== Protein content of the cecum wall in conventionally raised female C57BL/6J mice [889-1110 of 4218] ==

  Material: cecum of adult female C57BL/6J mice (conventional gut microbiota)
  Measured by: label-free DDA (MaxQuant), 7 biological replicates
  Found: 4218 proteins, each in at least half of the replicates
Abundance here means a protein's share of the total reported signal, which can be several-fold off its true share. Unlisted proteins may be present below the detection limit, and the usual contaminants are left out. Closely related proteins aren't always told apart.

Eukaryotic translation initiation factor 3 subunit I (Eif3i) [Q9QZD9]: 0.014%; Aminoacyl tRNA synthase complex-interacting multifunctional protein 1 (Aimp1) [P31230]: 0.014%; Alpha-1-antitrypsin 1-2 (Serpina1b) [P22599]: 0.014%; Calpain small subunit 1 (Capns1) [O88456]: 0.014%; UDP-N-acetylhexosamine pyrophosphorylase (Uap1) [Q91YN5]: 0.014%; NADH dehydrogenase [ubiquinone] iron-sulfur protein 6, mitochondrial (Ndufs6) [P52503]: 0.014%; Trifunctional purine biosynthetic protein adenosine-3 (Gart) [Q64737]: 0.014%; Lamina-associated polypeptide 2, isoforms alpha/zeta (Tmpo) [Q61033]: 0.014%; E3 ubiquitin-protein ligase NEDD4 (Nedd4) [P46935]: 0.014%; NAD(P)H-hydrate epimerase (Naxe) [Q8K4Z3]: 0.014%; Alanine aminotransferase 1 (Gpt) [Q8QZR5]: 0.014%; Perilipin-4 (Plin4) [O88492]: 0.014%; Clathrin interactor 1 (Clint1) [Q99KN9]: 0.014%; Sulfite oxidase, mitochondrial (Suox) [Q8R086]: 0.014%; Mesencephalic astrocyte-derived neurotrophic factor (Manf) [Q9CXI5]: 0.013%; Cytosolic 10-formyltetrahydrofolate dehydrogenase (Aldh1l1) [Q8R0Y6]: 0.013%; EH domain-containing protein 4 (Ehd4) [Q9EQP2]: 0.013%; von Willebrand factor A domain-containing protein 8 (Vwa8) [Q8CC88]: 0.013%; Xaa-Pro dipeptidase (Pepd) [Q11136]: 0.013%; 26S proteasome regulatory subunit 8 (Psmc5) [P62196]: 0.013%; Prolyl endopeptidase (Prep) [Q9QUR6]: 0.013%.
Eukaryotic translation initiation factor 3 subunit C (Eif3c) [Q8R1B4]: 0.013%; 26S proteasome regulatory subunit 10B (Psmc6) [P62334]: 0.013%; Large ribosomal subunit protein eL42 (Rpl36a) [P83882]: 0.013%; RNA-binding protein 14 (Rbm14) [Q8C2Q3]: 0.013%; Thioredoxin domain-containing protein 17 (Txndc17) [Q9CQM5]: 0.013%; Rab GDP dissociation inhibitor alpha (Gdi1) [P50396]: 0.013%; PDZ and LIM domain protein 5 (Pdlim5) [Q8CI51]: 0.013%; Protein PALS2 (Pals2) [Q9JLB0]: 0.013%; MICOS complex subunit Mic27 (Apool) [Q78IK4]: 0.013%; Sorting nexin-2 (Snx2) [Q9CWK8]: 0.013%; Histone-binding protein RBBP7 (Rbbp7) [Q60973]: 0.013%; Ubiquitin carboxyl-terminal hydrolase isozyme L1 (Uchl1) [Q9R0P9]: 0.013%; Eukaryotic translation initiation factor 1 (Eif1) [P48024]: 0.013%; Galactose mutarotase (Galm) [Q8K157]: 0.013%; Cofilin-2 (Cfl2) [P45591]: 0.013%; H-2 class I histocompatibility antigen, D-B alpha chain (H2-D1/H2-L) [P01899]: 0.013%; CD2-associated protein (Cd2ap) [Q9JLQ0]: 0.013%; Epidermal growth factor receptor kinase substrate 8-like protein 3 (Eps8l3) [Q91WL0]: 0.013%; cAMP-dependent protein kinase type II-alpha regulatory subunit (Prkar2a) [P12367]: 0.013%; Phosphoenolpyruvate carboxykinase [GTP], mitochondrial (Pck2) [Q8BH04]: 0.013%; Eukaryotic translation initiation factor 2 subunit 2 (Eif2s2) [Q99L45]: 0.013%.
Dihydropteridine reductase (Qdpr) [Q8BVI4]: 0.013%; Ras-related protein Rab-14 (Rab14) [Q91V41]: 0.012%; Enhancer of rudimentary homolog (Erh) [P84089]: 0.012%; Small nuclear ribonucleoprotein Sm D1 (Snrpd1) [P62315]: 0.012%; Phosphoribosyl pyrophosphate synthase-associated protein 1 (Prpsap1) [Q9D0M1]: 0.012%; RNA-binding protein 47 (Rbm47) [Q91WT8]: 0.012%; Omega-amidase NIT2 (Nit2) [Q9JHW2]: 0.012%; Regenerating islet-derived protein 3-beta (Reg3b) [P35230]: 0.012%; Heterochromatin protein 1-binding protein 3 (Hp1bp3) [Q3TEA8]: 0.012%; Early endosome antigen 1 (Eea1) [Q8BL66]: 0.012%; Fibrillin-1 (Fbn1) [Q61554]: 0.012%; Electrogenic aspartate/glutamate antiporter SLC25A13, mitochondrial (Slc25a13) [Q9QXX4]: 0.012%; Epidermal growth factor receptor kinase substrate 8-like protein 2 (Eps8l2) [Q99K30]: 0.012%; Proteasome subunit beta type-4 (Psmb4) [P99026]: 0.012%; Small ribosomal subunit protein eS24 (Rps24) [P62849]: 0.012%; Unconventional myosin-XVIIIa (Myo18a) [Q9JMH9]: 0.012%; Glycerol-3-phosphate phosphatase (Pgp) [Q8CHP8]: 0.012%; Pyrroline-5-carboxylate reductase 3 (Pycr3) [Q9DCC4]: 0.012%; ADP-ribosylation factor 4 (Arf4) [P61750]: 0.012%; Cytoplasmic dynein 1 intermediate chain 2 (Dync1i2) [O88487]: 0.012%; Supervillin (Svil) [Q8K4L3]: 0.012%.
Serine/arginine-rich splicing factor 7 (Srsf7) [Q8BL97]: 0.012%; AP-1 complex subunit beta-1 (Ap1b1) [O35643]: 0.012%; 26S proteasome non-ATPase regulatory subunit 3 (Psmd3) [P14685]: 0.012%; Thioredoxin-like protein 1 (Txnl1) [Q8CDN6]: 0.012%; Sorting nexin-5 (Snx5) [Q9D8U8]: 0.012%; Aldehyde dehydrogenase family 16 member A1 (Aldh16a1) [Q571I9]: 0.012%; Glutamate--cysteine ligase regulatory subunit (Gclm) [O09172]: 0.012%; Fibrinogen alpha chain (Fga) [E9PV24]: 0.012%; 26S proteasome regulatory subunit 7 (Psmc2) [P46471]: 0.012%; Splicing factor 3B subunit 1 (Sf3b1) [Q99NB9]: 0.012%; UV excision repair protein RAD23 homolog B (Rad23b) [P54728]: 0.012%; Kinesin light chain 4 (Klc4) [Q9DBS5]: 0.012%; Large ribosomal subunit protein eL36 (Rpl36) [P47964]: 0.012%; Eosinophil peroxidase (Epx) [P49290]: 0.012%; Phosphatidylinositol-binding clathrin assembly protein (Picalm) [Q7M6Y3]: 0.012%; N-acylneuraminate cytidylyltransferase (Cmas) [Q99KK2]: 0.012%; Membrane-associated progesterone receptor component 1 (Pgrmc1) [O55022]: 0.012%; Tight junction protein 1 (Tjp1) [P39447]: 0.012%; Fibulin-5 (Fbln5) [Q9WVH9]: 0.012%; ATP-binding cassette sub-family C member 3 (Abcc3) [B2RX12]: 0.012%; Splicing factor U2AF 65 kDa subunit (U2af2) [P26369]: 0.012%.
Small ribosomal subunit protein uS14 (Rps29) [P62274]: 0.012%; Small nuclear ribonucleoprotein Sm D3 (Snrpd3) [P62320]: 0.012%; NADH dehydrogenase [ubiquinone] 1 alpha subcomplex subunit 6 (Ndufa6) [Q9CQZ5]: 0.012%; L-xylulose reductase (Dcxr) [Q91X52]: 0.012%; Integrin beta-4 (Itgb4) [A2A863]: 0.012%; Beta-2-microglobulin (B2m) [P01887]: 0.012%; Regenerating islet-derived protein 3-gamma (Reg3g) [O09049]: 0.012%; Mitochondrial import inner membrane translocase subunit Tim13 (Timm13) [P62075]: 0.012%; Centromere protein V (Cenpv) [Q9CXS4]: 0.012%; General vesicular transport factor p115 (Uso1) [Q9Z1Z0]: 0.012%; Acylamino-acid-releasing enzyme (Apeh) [Q8R146]: 0.012%; Serpin B5 (Serpinb5) [P70124]: 0.012%; PDZ domain-containing protein GIPC2 (Gipc2) [Q9Z2H7]: 0.012%; Enoyl-[acyl-carrier-protein] reductase, mitochondrial (Mecr) [Q9DCS3]: 0.012%; Glucosidase 2 subunit beta (Prkcsh) [O08795]: 0.012%; Eukaryotic peptide chain release factor GTP-binding subunit ERF3A (Gspt1) [Q8R050]: 0.011%; DNA damage-binding protein 1 (Ddb1) [Q3U1J4]: 0.011%; Small ubiquitin-related modifier 3 (Sumo3) [Q9Z172]: 0.011%; NADH dehydrogenase [ubiquinone] iron-sulfur protein 4, mitochondrial (Ndufs4) [Q9CXZ1]: 0.011%; Proteasome subunit beta type-1 (Psmb1) [O09061]: 0.011%; Clathrin light chain A (Clta) [O08585]: 0.011%.
Reticulon-4 (Rtn4) [Q99P72]: 0.011%; Delta(14)-sterol reductase LBR (Lbr) [Q3U9G9]: 0.011%; Coronin-2A (Coro2a) [Q8C0P5]: 0.011%; Regulator of nonsense transcripts 1 (Upf1) [Q9EPU0]: 0.011%; Hexokinase-2 (Hk2) [O08528]: 0.011%; Kininogen-1 (Kng1) [O08677]: 0.011%; Pre-mRNA-processing-splicing factor 8 (Prpf8) [Q99PV0]: 0.011%; Glutathione S-transferase theta-3 (Gstt3) [Q99L20]: 0.011%; Eukaryotic initiation factor 4A-III (Eif4a3) [Q91VC3]: 0.011%; U1 small nuclear ribonucleoprotein 70 kDa (Snrnp70) [Q62376]: 0.011%; Dynamin-1-like protein (Dnm1l) [Q8K1M6]: 0.011%; Clathrin light chain B (Cltb) [Q6IRU5]: 0.011%; Mitochondrial 2-oxoglutarate/malate carrier protein (Slc25a11) [Q9CR62]: 0.011%; Cingulin (Cgn) [P59242]: 0.011%; Neuroplastin (Nptn) [P97300]: 0.011%; S-phase kinase-associated protein 1 (Skp1) [Q9WTX5]: 0.011%; Glutamate--cysteine ligase catalytic subunit (Gclc) [P97494]: 0.011%; Protein FAM3D (Fam3d) [P97805]: 0.011%; ATP-binding cassette sub-family E member 1 (Abce1) [P61222]: 0.011%; Peripherin (Prph) [P15331]: 0.011%; Alanine--tRNA ligase, cytoplasmic (Aars1) [Q8BGQ7]: 0.011%.
Elongin-B (Elob) [P62869]: 0.011%; rRNA 2'-O-methyltransferase fibrillarin (Fbl) [P35550]: 0.011%; Hypoxanthine-guanine phosphoribosyltransferase (Hprt1) [P00493]: 0.011%; Tricarboxylate transport protein, mitochondrial (Slc25a1) [Q8JZU2]: 0.011%; Adenylosuccinate lyase (Adsl) [P54822]: 0.011%; Transcriptional regulator protein Pur-beta (Purb) [O35295]: 0.011%; Importin-5 (Ipo5) [Q8BKC5]: 0.011%; Protein transport protein Sec23B (Sec23b) [Q9D662]: 0.011%; Activator of 90 kDa heat shock protein ATPase homolog 1 (Ahsa1) [Q8BK64]: 0.011%; Caprin-1 (Caprin1) [Q60865]: 0.011%; Proteasome subunit beta type-7 (Psmb7) [P70195]: 0.011%; Calcium-regulated heat stable protein 1 (Carhsp1) [Q9CR86]: 0.011%; Epoxide hydrolase 1 (Ephx1) [Q9D379]: 0.011%; Cytochrome P450 3A13 (Cyp3a13) [Q64464]: 0.011%; Calcium-activated chloride channel regulator 4A (Clca4a) [Q6Q473]: 0.011%; Elongin-C (Eloc) [P83940]: 0.011%; Reticulon-3 (Rtn3) [Q9ES97]: 0.011%; Protein kinase C and casein kinase substrate in neurons protein 2 (Pacsin2) [Q9WVE8]: 0.011%; Chromobox protein homolog 3 (Cbx3) [P23198]: 0.011%; ATP synthase F(1) complex subunit epsilon, mitochondrial (Atp5f1e) [P56382]: 0.011%; Macrophage-capping protein (Capg) [P24452]: 0.011%.
A-kinase anchor protein 12 (Akap12) [Q9WTQ5]: 0.011%; Vesicular integral-membrane protein VIP36 (Lman2) [Q9DBH5]: 0.011%; Proteasome subunit beta type-3 (Psmb3) [Q9R1P1]: 0.01%; RNA transcription, translation and transport factor protein (RTRAF) [Q9CQE8]: 0.01%; Integrin alpha-5 (Itga5) [P11688]: 0.01%; Bleomycin hydrolase (Blmh) [Q8R016]: 0.01%; Carbonic anhydrase 6 (Ca6) [P18761]: 0.01%; Microsomal glutathione S-transferase 1 (Mgst1) [Q91VS7]: 0.01%; Peptidyl-prolyl cis-trans isomerase D (Ppid) [Q9CR16]: 0.01%; Glutathione S-transferase kappa 1 (Gstk1) [Q9DCM2]: 0.01%; Cadherin-related family member 2 (Cdhr2) [E9Q7P9]: 0.01%; NADH dehydrogenase [ubiquinone] 1 alpha subcomplex subunit 5 (Ndufa5) [Q9CPP6]: 0.01%; EMILIN-1 (Emilin1) [Q99K41]: 0.01%; Pyridoxal kinase (Pdxk) [Q8K183]: 0.01%; 26S proteasome non-ATPase regulatory subunit 13 (Psmd13) [Q9WVJ2]: 0.01%; Ubiquitin-conjugating enzyme E2 variant 1 (Ube2v1) [Q9CZY3]: 0.01%; Eukaryotic translation initiation factor 3 subunit L (Eif3l) [Q8QZY1]: 0.01%; Rho GDP-dissociation inhibitor 2 (Arhgdib) [Q61599]: 0.01%; Alpha-ketoglutarate dehydrogenase component 4 (Kgd4) [Q9CQX8]: 0.01%; Polypyrimidine tract-binding protein 3 (Ptbp3) [Q8BHD7]: 0.01%; NADH dehydrogenase [ubiquinone] iron-sulfur protein 8, mitochondrial (Ndufs8) [Q8K3J1]: 0.01%.
Copine-3 (Cpne3) [Q8BT60]: 0.01%; H-2 class II histocompatibility antigen, A beta chain (H2-Ab1) [P14483]: 0.01%; Palmitoyl-protein thioesterase 1 (Ppt1) [O88531]: 0.01%; 3-hydroxyisobutyrate dehydrogenase, mitochondrial (Hibadh) [Q99L13]: 0.01%; ATP-dependent RNA helicase DHX15 (Dhx15) [O35286]: 0.01%; 116 kDa U5 small nuclear ribonucleoprotein component (Eftud2) [O08810]: 0.01%; Platelet-activating factor acetylhydrolase IB subunit beta (Pafah1b1) [P63005]: 0.01%; Glutaredoxin-3 (Glrx3) [Q9CQM9]: 0.0099%; Splicing factor 1 (Sf1) [Q64213]: 0.0099%; Small COPII coat GTPase SAR1B (Sar1b) [Q9CQC9]: 0.0099%; Charged multivesicular body protein 4b (Chmp4b) [Q9D8B3]: 0.0099%; Plasminogen (Plg) [P20918]: 0.0099%; Drebrin-like protein (Dbnl) [Q62418]: 0.0099%; Mitochondrial inner membrane m-AAA protease component AFG3L2 (Afg3l2) [Q8JZQ2]: 0.0098%; Apolipoprotein A-IV (Apoa4) [P06728]: 0.0098%; PDZ and LIM domain protein 4 (Pdlim4) [P70271]: 0.0098%; Splicing factor 3A subunit 1 (Sf3a1) [Q8K4Z5]: 0.0098%; Sulfotransferase 1C2 (Sult1c2) [Q9D939]: 0.0098%; DnaJ homolog subfamily B member 11 (Dnajb11) [Q99KV1]: 0.0098%; Isoleucine--tRNA ligase, cytoplasmic (Iars1) [Q8BU30]: 0.0098%; Solute carrier family 12 member 2 (Slc12a2) [P55012]: 0.0098%.
SH3 domain-binding glutamic acid-rich-like protein 3 (Sh3bgrl3) [Q91VW3]: 0.0098%; Cathepsin Z (Ctsz) [Q9WUU7]: 0.0098%; Calcium uniporter protein, mitochondrial (Mcu) [Q3UMR5]: 0.0098%; Plasma membrane calcium-transporting ATPase 1 (Atp2b1) [G5E829]: 0.0097%; Scaffold attachment factor B1 (Safb) [D3YXK2]: 0.0097%; Cytochrome P450 2C37 (Cyp2c37) [P56654]: 0.0096%; H-2 class I histocompatibility antigen, K-B alpha chain (H2-K1) [P01901]: 0.0096%; NADH dehydrogenase [ubiquinone] 1 subunit C2 (Ndufc2) [Q9CQ54]: 0.0096%; Chromodomain-helicase-DNA-binding protein 4 (Chd4) [Q6PDQ2]: 0.0096%; Phosphatidylinositol-3-phosphatase SAC1 (Sacm1l) [Q9EP69]: 0.0096%; Farnesyl pyrophosphate synthase (Fdps) [Q920E5]: 0.0096%; U5 small nuclear ribonucleoprotein 200 kDa helicase (Snrnp200) [Q6P4T2]: 0.0096%; Musculoskeletal embryonic nuclear protein 1 (Mustn1) [Q99JI1]: 0.0096%; Riboflavin kinase (Rfk) [Q8CFV9]: 0.0096%; Putative protein-lysine deacylase ABHD14B (Abhd14b) [Q8VCR7]: 0.0096%; Small nuclear ribonucleoprotein Sm D2 (Snrpd2) [P62317]: 0.0096%; Mitochondrial import receptor subunit TOM70 (Tomm70) [Q9CZW5]: 0.0095%; Delta-aminolevulinic acid dehydratase (Alad) [P10518]: 0.0095%; 26S proteasome regulatory subunit 4 (Psmc1) [P62192]: 0.0095%; Myb-binding protein 1A (Mybbp1a) [Q7TPV4]: 0.0095%; DNA topoisomerase 1 (Top1) [Q04750]: 0.0095%.
Lysophosphatidic acid phosphatase type 6 (Acp6) [Q8BP40]: 0.0094%; Splicing factor 3B subunit 3 (Sf3b3) [Q921M3]: 0.0094%; Catechol O-methyltransferase (Comt) [O88587]: 0.0094%; Protein NipSnap homolog 2 (Nipsnap2) [O55126]: 0.0094%; Nuclear migration protein nudC (Nudc) [O35685]: 0.0094%; Tropomodulin-3 (Tmod3) [Q9JHJ0]: 0.0094%; Tight junction protein 2 (Tjp2) [Q9Z0U1]: 0.0094%; Arsenite methyltransferase (As3mt) [Q91WU5]: 0.0093%; Dystrophin (Dmd) [P11531]: 0.0093%; Annexin A3 (Anxa3) [O35639]: 0.0093%; Ubiquitin carboxyl-terminal hydrolase 14 (Usp14) [Q9JMA1]: 0.0093%; Peptidyl-prolyl cis-trans isomerase F, mitochondrial (Ppif) [Q99KR7]: 0.0093%.